Chaetomium thermophilum Uncharacterized protein (CTHT_0064360)

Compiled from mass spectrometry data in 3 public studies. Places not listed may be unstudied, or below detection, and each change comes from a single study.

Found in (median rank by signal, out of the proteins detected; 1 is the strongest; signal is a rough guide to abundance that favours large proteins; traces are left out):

- cultured cells; rank 2400 of 5000 (1 study)
- mycelium; rank 2600 of 3700 (1 study)

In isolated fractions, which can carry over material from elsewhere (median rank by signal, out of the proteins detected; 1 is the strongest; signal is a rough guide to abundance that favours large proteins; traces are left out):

- cultured cells, high-molecular-weight SEC fractions; rank 520 of 3000 (1 study)